**GBE1 1,4-alpha-glucan-branching enzyme, Equus caballus**

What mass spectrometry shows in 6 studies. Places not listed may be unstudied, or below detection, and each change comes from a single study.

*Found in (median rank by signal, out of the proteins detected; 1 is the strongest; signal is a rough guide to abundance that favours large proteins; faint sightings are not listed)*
left atrium; no. 210 of 3100 (3 studies, 130 to 510)
left ventricle; no. 250 of 3600 (2 studies, 150 to 350)
right atrium; no. 260 of 3900 (2 studies, 160 to 370)
articular cartilage; no. 260 of 3000 (1 study)
right ventricle; no. 380 of 4600 (1 study)
deep digital flexor tendon; no. 1200 of 3900 (1 study)
myofibroblasts; no. 1600 of 3200 (1 study)
superficial digital flexor tendon; no. 1900 of 4600 (1 study)
common digital extensor tendon; no. 2000 of 3800 (1 study)

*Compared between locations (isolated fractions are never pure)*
deep digital flexor tendon vs common digital extensor tendon, in Equus caballus: 1.9x higher (n=19)